**Protein content of the mouse right ventricle (rows 1–254 of 5082)**

The whole free wall of the right ventricle was dissected from mouse hearts, snap frozen, and extracted with a detergent buffer. Peptides were fractionated at high pH and measured by label-free mass spectrometry.

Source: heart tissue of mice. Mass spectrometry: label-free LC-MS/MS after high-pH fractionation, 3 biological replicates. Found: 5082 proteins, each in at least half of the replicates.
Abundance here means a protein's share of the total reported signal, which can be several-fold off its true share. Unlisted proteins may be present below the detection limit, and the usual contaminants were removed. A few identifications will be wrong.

  Myh6 (Myosin-6)	5%
  Atp5f1a (ATP synthase F(1) complex subunit alpha, mitochondrial)	1.6%
  Aco2 (Aconitate hydratase, mitochondrial)	1.5%
  Alb (Albumin)	1.4%
  Ttn (titin)	1.2%
  Atp5f1b (ATP synthase F(1) complex catalytic subunit beta, mitochondrial)	1.2%
  Hadha (Trifunctional enzyme subunit alpha, mitochondrial)	1.2%
  Atp2a2 (Sarcoplasmic/endoplasmic reticulum calcium ATPase 2)	1.1%
  Hbb-bt (hemoglobin, beta adult t chain)	1.1%
  Mb (Myoglobin)	1.1%
  Actc1 (Actin, alpha cardiac muscle 1)	1%
  Mybpc3 (myosin binding protein C, cardiac)	0.98%
  Slc25a4 (ADP/ATP translocase 1)	0.96%
  Myl2 (Myosin regulatory light chain 2, ventricular/cardiac muscle isoform)	0.92%
  Ckmt2 (Creatine kinase S-type, mitochondrial)	0.84%
  Gapdh (glyceraldehyde-3-phosphate dehydrogenase)	0.79%
  Acaa2 (3-ketoacyl-CoA thiolase, mitochondrial)	0.79%
  Mdh2 (Malate dehydrogenase, mitochondrial)	0.78%
  Ckm (creatine kinase, muscle)	0.75%
  Aldoa (aldolase A, fructose-bisphosphate)	0.72%
  Got2 (Aspartate aminotransferase, mitochondrial)	0.71%
  Hadhb (Trifunctional enzyme subunit beta, mitochondrial)	0.68%
  Idh2 (Isocitrate dehydrogenase [NADP], mitochondrial)	0.66%
  Acadl (acyl-Coenzyme A dehydrogenase, long-chain)	0.65%
  Ogdh (2-oxoglutarate dehydrogenase complex component E1)	0.65%
  Myl3 (Myosin light chain 3)	0.63%
  Hba-a1 (hemoglobin alpha, adult chain 1)	0.63%
  Fabp3 (Fatty acid-binding protein, heart)	0.63%
  Acadvl (Very long-chain specific acyl-CoA dehydrogenase, mitochondrial)	0.62%
  Eno3 (Beta-enolase)	0.61%
  Ndufs1 (NADH-ubiquinone oxidoreductase 75 kDa subunit, mitochondrial)	0.6%
  Tpm1 (Tropomyosin alpha-1 chain)	0.59%
  Uqcrc2 (Cytochrome b-c1 complex subunit 2, mitochondrial)	0.57%
  Uqcrc1 (Cytochrome b-c1 complex subunit 1, mitochondrial)	0.52%
  Sdha (Succinate dehydrogenase [ubiquinone] flavoprotein subunit, mitochondrial)	0.52%
  Acadm (Medium-chain specific acyl-CoA dehydrogenase, mitochondrial)	0.5%
  Hspd1 (60 kDa heat shock protein, mitochondrial)	0.49%
  Immt (MICOS complex subunit Mic60)	0.49%
  Etfa (Electron transfer flavoprotein subunit alpha, mitochondrial)	0.49%
  Pkm (Pyruvate kinase PKM)	0.48%
  Mdh1 (Malate dehydrogenase, cytoplasmic)	0.48%
  Etfb (Electron transfer flavoprotein subunit beta)	0.47%
  Myom1 (Myomesin-1)	0.46%
  Pygm (Glycogen phosphorylase, muscle form)	0.46%
  Pdha1 (Pyruvate dehydrogenase E1 component subunit alpha, somatic form, mitochondrial)	0.46%
  Acat1 (Acetyl-CoA acetyltransferase, mitochondrial)	0.45%
  Hadh (Hydroxyacyl-coenzyme A dehydrogenase, mitochondrial)	0.45%
  Atp5f1c (ATP synthase F(1) complex subunit gamma, mitochondrial)	0.43%
  Pgk1 (Phosphoglycerate kinase 1)	0.43%
  Fh (Fumarate hydratase, mitochondrial)	0.42%
  Hspa8 (Heat shock cognate 71 kDa protein)	0.41%
  Cycs (Cytochrome c, somatic)	0.4%
  Dld (Dihydrolipoyl dehydrogenase, mitochondrial)	0.4%
  Cs (Citrate synthase, mitochondrial)	0.4%
  Atp5po (ATP synthase peripheral stalk subunit OSCP, mitochondrial)	0.4%
  Got1 (Aspartate aminotransferase, cytoplasmic)	0.39%
  Nnt (nicotinamide nucleotide transhydrogenase)	0.39%
  Myom2 (myomesin 2)	0.39%
  Sucla2 (Succinate--CoA ligase [ADP-forming] subunit beta, mitochondrial)	0.38%
  Hspa9 (Stress-70 protein, mitochondrial)	0.38%
  Tpi1 (Triosephosphate isomerase)	0.38%
  Ldhb (L-lactate dehydrogenase B chain)	0.36%
  Idh3a (Isocitrate dehydrogenase [NAD] subunit alpha, mitochondrial)	0.36%
  Srl (Sarcalumenin)	0.35%
  Atp5pd (ATP synthase peripheral stalk subunit d, mitochondrial)	0.34%
  Acsl1 (Long-chain-fatty-acid--CoA ligase 1)	0.34%
  Gm20425 (predicted gene 20425)	0.33%
  Cox6c (Cytochrome c oxidase subunit 6C)	0.33%
  Etfdh (Electron transfer flavoprotein-ubiquinone oxidoreductase, mitochondrial)	0.31%
  Cox5a (Cytochrome c oxidase subunit 5A, mitochondrial)	0.31%
  Dlat (Dihydrolipoyllysine-residue acetyltransferase component of pyruvate dehydrogenase complex, mitochondrial)	0.31%
  Vdac1 (Non-selective voltage-gated ion channel VDAC1)	0.31%
  Ndufv1 (NADH dehydrogenase [ubiquinone] flavoprotein 1, mitochondrial)	0.31%
  Atp5pb (ATP synthase peripheral stalk subunit b, mitochondrial)	0.29%
  Hsp90ab1 (Heat shock protein HSP 90-beta)	0.29%
  Eef1a2 (Elongation factor 1-alpha 2)	0.29%
  Atp1a1 (Sodium/potassium-transporting ATPase subunit alpha-1)	0.29%
  Idh3b (isocitrate dehydrogenase 3 (NAD+) beta)	0.28%
  Pdhb (Pyruvate dehydrogenase E1 component subunit beta, mitochondrial)	0.28%
  Pgam2 (Phosphoglycerate mutase 2)	0.27%
  Gpi (Glucose-6-phosphate isomerase)	0.27%
  Cox4i1 (Cytochrome c oxidase subunit 4 isoform 1, mitochondrial)	0.27%
  Pygb (Glycogen phosphorylase, brain form)	0.26%
  Cpt2 (Carnitine O-palmitoyltransferase 2, mitochondrial)	0.26%
  Oxct1 (Succinyl-CoA:3-ketoacid coenzyme A transferase 1, mitochondrial)	0.26%
  Tufm (Elongation factor Tu, mitochondrial)	0.26%
  Sdhb (Succinate dehydrogenase [ubiquinone] iron-sulfur subunit, mitochondrial)	0.26%
  Apoa1 (Apolipoprotein A-I)	0.25%
  Gatd3 (Glutamine amidotransferase-like class 1 domain-containing protein 3, mitochondrial)	0.25%
  Tubb4b (Tubulin beta-4B chain)	0.25%
  Ldha (L-lactate dehydrogenase A chain)	0.25%
  Uqcrfs1 (Cytochrome b-c1 complex subunit Rieske, mitochondrial)	0.25%
  Suclg1 (Succinate--CoA ligase [ADP/GDP-forming] subunit alpha, mitochondrial)	0.25%
  Ech1 (Delta(3,5)-Delta(2,4)-dienoyl-CoA isomerase, mitochondrial)	0.24%
  Ldb3 (LIM domain-binding protein 3)	0.24%
  Ak1 (Adenylate kinase isoenzyme 1)	0.24%
  Pfkm (ATP-dependent 6-phosphofructokinase, muscle type)	0.23%
  Casq2 (Calsequestrin-2)	0.23%
  Acads (Short-chain specific acyl-CoA dehydrogenase, mitochondrial)	0.23%
  Idh3g (Isocitrate dehydrogenase [NAD] subunit gamma 1, mitochondrial)	0.23%
  Eci1 (enoyl-Coenzyme A delta isomerase 1)	0.22%
  Decr1 (2,4-dienoyl-CoA reductase [(3E)-enoyl-CoA-producing], mitochondrial)	0.22%
  Anxa6 (Annexin A6)	0.22%
  Fabp4 (Fatty acid-binding protein, adipocyte)	0.22%
  Nme2 (Nucleoside diphosphate kinase B)	0.22%
  Uqcrb (ubiquinol-cytochrome c reductase binding protein)	0.21%
  Ahnak (AHNAK nucleoprotein (desmoyokin))	0.21%
  Eef2 (Elongation factor 2)	0.21%
  Serpina1d (Alpha-1-antitrypsin 1-4)	0.21%
  Echs1 (Enoyl-CoA hydratase, mitochondrial)	0.2%
  Sod2 (Superoxide dismutase [Mn], mitochondrial)	0.2%
  Vcl (Vinculin)	0.2%
  Cox6b1 (Cytochrome c oxidase subunit 6B1)	0.2%
  Fhl2 (Four and a half LIM domains protein 2)	0.2%
  Actn2 (Alpha-actinin-2)	0.2%
  Cyc1 (Cytochrome c1, heme protein, mitochondrial)	0.2%
  Cpt1b (Carnitine O-palmitoyltransferase 1, muscle isoform)	0.2%
  Trim72 (Tripartite motif-containing protein 72)	0.2%
  Tuba4a (Tubulin alpha-4A chain)	0.19%
  Ndufa8 (NADH dehydrogenase [ubiquinone] 1 alpha subcomplex subunit 8)	0.19%
  Csrp3 (Cysteine and glycine-rich protein 3)	0.19%
  Vcp (Transitional endoplasmic reticulum ATPase)	0.19%
  Serpina3k (serine (or cysteine) peptidase inhibitor, clade A, member 3K)	0.18%
  Aldh6a1 (Methylmalonate-semialdehyde/malonate-semialdehyde dehydrogenase [acylating], mitochondrial)	0.18%
  Hspa5 (Endoplasmic reticulum chaperone BiP)	0.18%
  Cryab (Alpha-crystallin B chain)	0.18%
  Tnnt2 (Troponin T, cardiac muscle)	0.18%
  Eno1 (Alpha-enolase)	0.18%
  Dlst (Dihydrolipoyllysine-residue succinyltransferase component of 2-oxoglutarate dehydrogenase complex, mitochondrial)	0.18%
  Ndufs2 (NADH dehydrogenase [ubiquinone] iron-sulfur protein 2, mitochondrial)	0.17%
  Akr1b1 (Aldo-keto reductase family 1 member B1)	0.17%
  Cox5b (cytochrome c oxidase subunit Vb)	0.17%
  Pgm1 (Phosphoglucomutase-1)	0.17%
  Prdx5 (Peroxiredoxin-5, mitochondrial)	0.17%
  Ivd (Isovaleryl-CoA dehydrogenase, mitochondrial)	0.17%
  Crat (Carnitine O-acetyltransferase)	0.17%
  Lrpprc (Leucine-rich PPR motif-containing protein, mitochondrial)	0.17%
  Hspe1 (10 kDa heat shock protein, mitochondrial)	0.17%
  Ndufa9 (NADH dehydrogenase (ubiquinone) 1 alpha subcomplex, 9)	0.16%
  Pzp (pregnancy zone protein)	0.16%
  Vim (Vimentin)	0.16%
  Ndufa10 (NADH dehydrogenase [ubiquinone] 1 alpha subcomplex subunit 10, mitochondrial)	0.16%
  Acot2 (Acyl-coenzyme A thioesterase 2, mitochondrial)	0.16%
  Prdx2 (Peroxiredoxin-2)	0.15%
  Nipsnap2 (glioblastoma amplified sequence)	0.15%
  Ryr2 (Ryanodine receptor 2)	0.15%
  Slc25a3 (Solute carrier family 25 member 3)	0.15%
  Tnni3 (Troponin I, cardiac muscle)	0.15%
  Ndufa6 (NADH dehydrogenase [ubiquinone] 1 alpha subcomplex subunit 6)	0.15%
  Slc25a11 (Mitochondrial 2-oxoglutarate/malate carrier protein)	0.15%
  Slc25a12 (Electrogenic aspartate/glutamate antiporter SLC25A12, mitochondrial)	0.15%
  Ndufa4 (NADH dehydrogenase (ubiquinone) 1 alpha subcomplex, 4)	0.15%
  Tln1 (Talin-1)	0.14%
  Vdac2 (Non-selective voltage-gated ion channel VDAC2)	0.14%
  Sod1 (Superoxide dismutase [Cu-Zn])	0.14%
  Ywhae (14-3-3 protein epsilon)	0.14%
  Naca (Nascent polypeptide-associated complex subunit alpha, muscle-specific form)	0.13%
  Vwa8 (von Willebrand factor A domain-containing protein 8)	0.13%
  Msn (Moesin)	0.13%
  Aifm1 (Apoptosis-inducing factor 1, mitochondrial)	0.13%
  Ndufs3 (NADH dehydrogenase [ubiquinone] iron-sulfur protein 3, mitochondrial)	0.13%
  Slc25a13 (Electrogenic aspartate/glutamate antiporter SLC25A13, mitochondrial)	0.13%
  Atp5pf (ATP synthase peripheral stalk subunit F6, mitochondrial)	0.13%
  Aldh2 (Aldehyde dehydrogenase, mitochondrial)	0.13%
  Myh4 (Myosin-4)	0.13%
  Hk1 (Hexokinase-1)	0.13%
  Chchd3 (MICOS complex subunit Mic19)	0.13%
  Prdx1 (Peroxiredoxin-1)	0.13%
  Phb2 (Prohibitin-2)	0.13%
  Ephx2 (Bifunctional epoxide hydrolase 2)	0.12%
  Pcca (Propionyl-CoA carboxylase alpha chain, mitochondrial)	0.12%
  Sptan1 (spectrin alpha, non-erythrocytic 1)	0.12%
  Ndufb10 (NADH dehydrogenase [ubiquinone] 1 beta subcomplex subunit 10)	0.12%
  Opa1 (Dynamin-like GTPase OPA1, mitochondrial)	0.12%
  Prdx3 (Thioredoxin-dependent peroxide reductase, mitochondrial)	0.12%
  Acot13 (Acyl-coenzyme A thioesterase 13)	0.12%
  Atp5me (ATP synthase F(0) complex subunit e, mitochondrial)	0.12%
  Cavin1 (Caveolae-associated protein 1)	0.12%
  Ndufa12 (NADH dehydrogenase (ubiquinone) 1 alpha subcomplex, 12)	0.12%
  Atp5mg (ATP synthase F(0) complex subunit g, mitochondrial)	0.12%
  Ndufa2 (NADH dehydrogenase [ubiquinone] 1 alpha subcomplex subunit 2)	0.12%
  Hrc (histidine rich calcium binding protein)	0.11%
  Ndufs5 (NADH dehydrogenase [ubiquinone] iron-sulfur protein 5)	0.11%
  Prdx6 (peroxiredoxin 6)	0.11%
  Aldh4a1 (Delta-1-pyrroline-5-carboxylate dehydrogenase, mitochondrial)	0.11%
  Ndufb9 (NADH dehydrogenase [ubiquinone] 1 beta subcomplex subunit 9)	0.11%
  Rps27a (Ubiquitin-ribosomal protein eS31 fusion protein)	0.11%
  Vdac3-ps1 (voltage-dependent anion channel 3, pseudogene 1)	0.11%
  Ndrg2 (Protein NDRG2)	0.1%
  Ndufs6 (NADH dehydrogenase [ubiquinone] iron-sulfur protein 6, mitochondrial)	0.1%
  Ogdhl (oxoglutarate dehydrogenase-like)	0.1%
  Crip2 (Cysteine-rich protein 2)	0.1%
  Uqcrq (Cytochrome b-c1 complex subunit 8)	0.1%
  Nebl (Nebulette)	0.1%
  C3 (Complement C3)	0.1%
  Ndufs8 (NADH dehydrogenase [ubiquinone] iron-sulfur protein 8, mitochondrial)	0.1%
  Slc25a5 (ADP/ATP translocase 2)	0.1%
  Uqcrh (Cytochrome b-c1 complex subunit 6, mitochondrial)	0.1%
  Ndufc2 (NADH dehydrogenase [ubiquinone] 1 subunit C2)	0.1%
  Ndufv2 (NADH dehydrogenase [ubiquinone] flavoprotein 2, mitochondrial)	0.1%
  Hk2 (Hexokinase-2)	0.098%
  Hsdl2 (Hydroxysteroid dehydrogenase-like protein 2)	0.097%
  Ndufab1 (Acyl carrier protein, mitochondrial)	0.096%
  Phb1 (Prohibitin 1)	0.096%
  Dmd (Dystrophin)	0.096%
  Ugp2 (UTP--glucose-1-phosphate uridylyltransferase)	0.096%
  Park7 (Parkinson disease protein 7 homolog)	0.095%
  Mccc1 (Methylcrotonoyl-CoA carboxylase subunit alpha, mitochondrial)	0.093%
  Dync1h1 (Cytoplasmic dynein 1 heavy chain 1)	0.093%
  Hsd17b10 (hydroxysteroid (17-beta) dehydrogenase 10)	0.093%
  Cisd1 (CDGSH iron-sulfur domain-containing protein 1)	0.093%
  Mug1 (Murinoglobulin-1)	0.092%
  S100a1 (S100 calcium binding protein A1)	0.092%
  Ppia (Peptidyl-prolyl cis-trans isomerase A)	0.092%
  Obscn (obscurin, cytoskeletal calmodulin and titin-interacting RhoGEF)	0.092%
  Pebp1 (Phosphatidylethanolamine-binding protein 1)	0.091%
  Atp5f1e (ATP synthase F(1) complex subunit epsilon, mitochondrial)	0.09%
  H1-2 (Histone H1.2)	0.09%
  Smyd1 (Histone-lysine N-methyltransferase Smyd1)	0.088%
  Ndufa7 (NADH dehydrogenase [ubiquinone] 1 alpha subcomplex subunit 7)	0.087%
  Hibch (3-hydroxyisobutyryl-CoA hydrolase, mitochondrial)	0.087%
  Acss1 (Acetyl-coenzyme A synthetase 2-like, mitochondrial)	0.087%
  Cox7a1 (Cytochrome c oxidase subunit 7A1, mitochondrial)	0.087%
  Gstm1 (Glutathione S-transferase Mu 1)	0.087%
  Anxa2 (Annexin A2)	0.086%
  Actg1 (Actin, cytoplasmic 2)	0.086%
  Ppif (Peptidyl-prolyl cis-trans isomerase F, mitochondrial)	0.086%
  Plin4 (Perilipin-4)	0.085%
  Gstm2 (Glutathione S-transferase Mu 2)	0.084%
  Ndufa5 (NADH dehydrogenase [ubiquinone] 1 alpha subcomplex subunit 5)	0.084%
  Ndufa13 (NADH dehydrogenase [ubiquinone] 1 alpha subcomplex subunit 13)	0.083%
  Ndufb4 (NADH dehydrogenase [ubiquinone] 1 beta subcomplex subunit 4)	0.082%
  Dhrs4 (Dehydrogenase/reductase SDR family member 4)	0.082%
  Ndufs7 (NADH dehydrogenase [ubiquinone] iron-sulfur protein 7, mitochondrial)	0.082%
  Coq9 (Ubiquinone biosynthesis protein COQ9, mitochondrial)	0.081%
  Mtco2 (Cytochrome c oxidase subunit 2)	0.081%
  Flnc (Filamin-C)	0.08%
  Ywhaz (14-3-3 protein zeta/delta)	0.079%
  Cox7c (Cytochrome c oxidase subunit 7C, mitochondrial)	0.079%
  Ywhag (14-3-3 protein gamma)	0.079%
  Pdia3 (Protein disulfide-isomerase A3)	0.078%
  Hspb1 (Heat shock protein beta-1)	0.078%
  Uba1 (Ubiquitin-like modifier-activating enzyme 1)	0.078%
  Sptbn1 (Spectrin beta chain, non-erythrocytic 1)	0.077%
  Tmsb4x (Thymosin beta-4)	0.076%
  Atp5mf (ATP synthase F(0) complex subunit f, mitochondrial)	0.075%
  Hint1 (Adenosine 5'-monophosphoramidase HINT1)	0.074%
  Lonp1 (Lon protease homolog, mitochondrial)	0.074%
  Ca2 (Carbonic anhydrase 2)	0.073%
  Pccb (Propionyl-CoA carboxylase beta chain, mitochondrial)	0.073%
  Pdhx (Pyruvate dehydrogenase protein X component, mitochondrial)	0.073%
  Tnnc1 (Troponin C, slow skeletal and cardiac muscles)	0.073%
  Coq8a (Atypical kinase COQ8A, mitochondrial)	0.073%
  Lama2 (Laminin subunit alpha-2)	0.072%

Myosin-6, the ventricular light chains Myl2 and Myl3, and enzymes of fatty acid oxidation, the citric acid cycle and oxidative phosphorylation dominate the top. Albumin and hemoglobins reflect blood in the tissue.